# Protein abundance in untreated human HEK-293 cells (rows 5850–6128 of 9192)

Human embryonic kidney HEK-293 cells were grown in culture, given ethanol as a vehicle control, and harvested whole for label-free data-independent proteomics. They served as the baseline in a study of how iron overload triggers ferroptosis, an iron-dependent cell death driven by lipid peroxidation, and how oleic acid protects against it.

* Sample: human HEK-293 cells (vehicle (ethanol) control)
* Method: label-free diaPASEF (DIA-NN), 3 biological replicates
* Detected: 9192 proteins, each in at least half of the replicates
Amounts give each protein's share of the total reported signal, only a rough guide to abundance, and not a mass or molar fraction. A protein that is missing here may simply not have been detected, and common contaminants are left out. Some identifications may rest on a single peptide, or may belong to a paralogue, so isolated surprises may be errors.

| rank | gene | amount (ppm) |
| --- | --- | --- |
| 5850 | PTPN3 | 20 |
| 5851 | NRF1 | 20 |
| 5852 | SETD2 | 20 |
| 5853 | MASTL | 20 |
| 5854 | ARL14EP | 20 |
| 5855 | TLCD3A | 20 |
| 5856 | KMT2B | 20 |
| 5857 | TBC1D17 | 20 |
| 5858 | ZNF516 | 20 |
| 5859 | EXOG | 20 |
| 5860 | MYO9A | 20 |
| 5861 | SH3KBP1 | 20 |
| 5862 | E2F3 | 20 |
| 5863 | ALG13 | 20 |
| 5864 | DNMT3A | 20 |
| 5865 | FTH1 | 20 |
| 5866 | PTAR1 | 20 |
| 5867 | MAP7D2 | 20 |
| 5868 | BMP2K | 20 |
| 5869 | TRUB2 | 20 |
| 5870 | APTX | 20 |
| 5871 | ANKRD40 | 20 |
| 5872 | TUBGCP5 | 20 |
| 5873 | WDR59 | 20 |
| 5874 | SMIM13 | 20 |
| 5875 | PFKFB3 | 20 |
| 5876 | OXNAD1 | 20 |
| 5877 | FAM241A | 20 |
| 5878 | GSTCD | 20 |
| 5879 | WDR89 | 20 |
| 5880 | SC5D | 20 |
| 5881 | BCAS3 | 20 |
| 5882 | EXOC6B | 20 |
| 5883 | RND3 | 20 |
| 5884 | STK25 | 20 |
| 5885 | PTCD2 | 20 |
| 5886 | ZNF703 | 20 |
| 5887 | GDAP2 | 20 |
| 5888 | SENP6 | 20 |
| 5889 | ARHGAP19 | 20 |
| 5890 | DCAF5 | 20 |
| 5891 | FAM117B | 20 |
| 5892 | SPOUT1 | 20 |
| 5893 | H2BK1 | 20 |
| 5894 | TJAP1 | 20 |
| 5895 | SINHCAF | 20 |
| 5896 | PTPRJ | 20 |
| 5897 | ARMC9 | 20 |
| 5898 | AGFG2 | 20 |
| 5899 | RBM45 | 20 |
| 5900 | SIAE | 20 |
| 5901 | NFKBIB | 20 |
| 5902 | WRAP73 | 20 |
| 5903 | DNMBP | 20 |
| 5904 | PISD | 20 |
| 5905 | LIN37 | 20 |
| 5906 | OPTN | 20 |
| 5907 | NAXD | 20 |
| 5908 | DSCC1 | 20 |
| 5909 | ZEB1 | 20 |
| 5910 | MAPKAPK5 | 20 |
| 5911 | PRXL2B | 20 |
| 5912 | ATRIP | 20 |
| 5913 | SH3PXD2A | 20 |
| 5914 | PRKD2 | 20 |
| 5915 | MNX1 | 20 |
| 5916 | CCDC106 | 20 |
| 5917 | CENPQ | 20 |
| 5918 | SPATS2L | 20 |
| 5919 | MMACHC | 20 |
| 5920 | CYBC1 | 20 |
| 5921 | GGNBP2 | 20 |
| 5922 | RBP7 | 20 |
| 5923 | SRSF12 | 20 |
| 5924 | SH3BGR | 20 |
| 5925 | TMEM164 | 20 |
| 5926 | CHPF2 | 20 |
| 5927 | PCMTD2 | 19 |
| 5928 | ALDH4A1 | 19 |
| 5929 | LRCH4 | 19 |
| 5930 | SLC15A4 | 19 |
| 5931 | RAPGEF6 | 19 |
| 5932 | ING3 | 19 |
| 5933 | ZNHIT1 | 19 |
| 5934 | PXK | 19 |
| 5935 | ZBED1 | 19 |
| 5936 | NPC1 | 19 |
| 5937 | ING5 | 19 |
| 5938 | CEP170B | 19 |
| 5939 | MARCHF6 | 19 |
| 5940 | PDE10A | 19 |
| 5941 | TLE4 | 19 |
| 5942 | FEM1B | 19 |
| 5943 | PRMT6 | 19 |
| 5944 | MEF2A | 19 |
| 5945 | KAT5 | 19 |
| 5946 | XYLB | 19 |
| 5947 | PPP1R11 | 19 |
| 5948 | NAV1 | 19 |
| 5949 | BCAP29 | 19 |
| 5950 | CARMIL1 | 19 |
| 5951 | CIAO3 | 19 |
| 5952 | MSRB2 | 19 |
| 5953 | SMARCAL1 | 19 |
| 5954 | PPP1R21 | 19 |
| 5955 | TAP2 | 19 |
| 5956 | C16orf87 | 19 |
| 5957 | SLC26A2 | 19 |
| 5958 | NSD2 | 19 |
| 5959 | PHF20L1 | 19 |
| 5960 | RBMXL1 | 19 |
| 5961 | LIPT2 | 19 |
| 5962 | KHNYN | 19 |
| 5963 | PKIG | 19 |
| 5964 | HERC5 | 19 |
| 5965 | CINP | 19 |
| 5966 | DNAAF2 | 19 |
| 5967 | RAB31 | 19 |
| 5968 | ZHX2 | 19 |
| 5969 | MEIS1 | 19 |
| 5970 | TRNAU1AP | 19 |
| 5971 | SPAST | 19 |
| 5972 | DPH6 | 19 |
| 5973 | ZNF689 | 19 |
| 5974 | GRIP1 | 19 |
| 5975 | BOLA3 | 19 |
| 5976 | LARP6 | 19 |
| 5977 | CAMK4 | 19 |
| 5978 | NUDT10 | 19 |
| 5979 | EML3 | 19 |
| 5980 | DGLUCY | 19 |
| 5981 | ZBTB8OS | 19 |
| 5982 | USP4 | 19 |
| 5983 | ZYG11B | 19 |
| 5984 | DOCK5 | 19 |
| 5985 | ZNF668 | 19 |
| 5986 | C6orf120 | 19 |
| 5987 | DLX6 | 19 |
| 5988 | CENPT | 19 |
| 5989 | IFT88 | 19 |
| 5990 | PKNOX1 | 19 |
| 5991 | RRAS | 19 |
| 5992 | EEF1AKMT4 | 19 |
| 5993 | MRPL52 | 19 |
| 5994 | AMPH | 19 |
| 5995 | ZC2HC1A | 19 |
| 5996 | FKBPL | 19 |
| 5997 | USP42 | 19 |
| 5998 | UQCC3 | 19 |
| 5999 | DHDDS | 19 |
| 6000 | SMUG1 | 19 |
| 6001 | SLC30A6 | 19 |
| 6002 | TTC13 | 19 |
| 6003 | IFT22 | 19 |
| 6004 | EBF3 | 19 |
| 6005 | SUGCT | 19 |
| 6006 | MACO1 | 19 |
| 6007 | PEX26 | 19 |
| 6008 | FBXO44 | 19 |
| 6009 | TBC1D1 | 19 |
| 6010 | ORMDL3 | 19 |
| 6011 | NSD3 | 19 |
| 6012 | KIAA0930 | 19 |
| 6013 | SASH1 | 19 |
| 6014 | BRPF1 | 19 |
| 6015 | MOB2 | 19 |
| 6016 | SIPA1L2 | 19 |
| 6017 | PCBP4 | 19 |
| 6018 | ROCK1 | 19 |
| 6019 | RASAL2 | 19 |
| 6020 | SETMAR | 19 |
| 6021 | DLGAP4 | 19 |
| 6022 | NGRN | 19 |
| 6023 | BTBD2 | 19 |
| 6024 | BRIP1 | 19 |
| 6025 | BBS2 | 19 |
| 6026 | DGKA | 19 |
| 6027 | ARHGEF11 | 19 |
| 6028 | COCH | 19 |
| 6029 | METTL18 | 19 |
| 6030 | UBAP1 | 19 |
| 6031 | TRAPPC8 | 19 |
| 6032 | SHB | 19 |
| 6033 | PKP2 | 19 |
| 6034 | SOS1 | 19 |
| 6035 | DNAJC16 | 19 |
| 6036 | PKIB | 19 |
| 6037 | ELP4 | 19 |
| 6038 | SIMC1 | 19 |
| 6039 | ZNF146 | 19 |
| 6040 | PRR12 | 19 |
| 6041 | TMT1B | 19 |
| 6042 | AZI2 | 19 |
| 6043 | EPG5 | 19 |
| 6044 | TMEM177 | 19 |
| 6045 | H3C1/H3-3A/H3-4/… | 19 |
| 6046 | SOX2 | 19 |
| 6047 | ACADL | 19 |
| 6048 | SIRT6 | 19 |
| 6049 | PABIR2 | 19 |
| 6050 | GAB1 | 19 |
| 6051 | RLF | 19 |
| 6052 | TENT4B | 19 |
| 6053 | HJURP | 19 |
| 6054 | HACE1 | 19 |
| 6055 | DNAJC30 | 19 |
| 6056 | ARRDC1 | 19 |
| 6057 | BORCS8 | 19 |
| 6058 | NUDT8 | 19 |
| 6059 | SULT1A3/SULT1A4 | 19 |
| 6060 | AIG1 | 19 |
| 6061 | GGA3 | 19 |
| 6062 | ZNF277 | 19 |
| 6063 | TAF5L | 19 |
| 6064 | CDCA2 | 19 |
| 6065 | UBE2F | 19 |
| 6066 | MSRA | 19 |
| 6067 | FGF2 | 19 |
| 6068 | SLC27A3 | 19 |
| 6069 | METTL6 | 19 |
| 6070 | IFT122 | 19 |
| 6071 | PIGO | 19 |
| 6072 | DUSP14 | 18 |
| 6073 | RPUSD4 | 18 |
| 6074 | CRYGD | 18 |
| 6075 | RNF25 | 18 |
| 6076 | TAF3 | 18 |
| 6077 | NFIB | 18 |
| 6078 | SLC25A32 | 18 |
| 6079 | MSX2 | 18 |
| 6080 | HELB | 18 |
| 6081 | GPAM | 18 |
| 6082 | RAB3IP | 18 |
| 6083 | NCEH1 | 18 |
| 6084 | APBA2 | 18 |
| 6085 | INO80E | 18 |
| 6086 | PANX1 | 18 |
| 6087 | EZH1 | 18 |
| 6088 | MGRN1 | 18 |
| 6089 | METTL17 | 18 |
| 6090 | JMJD1C | 18 |
| 6091 | ARHGEF16 | 18 |
| 6092 | MFGE8 | 18 |
| 6093 | RAP2A | 18 |
| 6094 | TAOK2 | 18 |
| 6095 | ISG20L2 | 18 |
| 6096 | TICRR | 18 |
| 6097 | IFI30 | 18 |
| 6098 | GEN1 | 18 |
| 6099 | GGCX | 18 |
| 6100 | LRRC20 | 18 |
| 6101 | SLC19A1 | 18 |
| 6102 | SGF29 | 18 |
| 6103 | SSBP3 | 18 |
| 6104 | G6PC3 | 18 |
| 6105 | RTL8C | 18 |
| 6106 | TPGS1 | 18 |
| 6107 | PMS1 | 18 |
| 6108 | MCM10 | 18 |
| 6109 | BBC3 | 18 |
| 6110 | POLR3G | 18 |
| 6111 | EDARADD | 18 |
| 6112 | GUF1 | 18 |
| 6113 | CABIN1 | 18 |
| 6114 | CCDC32 | 18 |
| 6115 | ARMH3 | 18 |
| 6116 | KAT6A | 18 |
| 6117 | ATG2B | 18 |
| 6118 | TBP | 18 |
| 6119 | C1orf21 | 18 |
| 6120 | MED11 | 18 |
| 6121 | TM2D3 | 18 |
| 6122 | BRD9 | 18 |
| 6123 | BLOC1S6 | 18 |
| 6124 | CEP290 | 18 |
| 6125 | DMXL2 | 18 |
| 6126 | CNNM3 | 18 |
| 6127 | AIFM2 | 18 |
| 6128 | TRIM38 | 18 |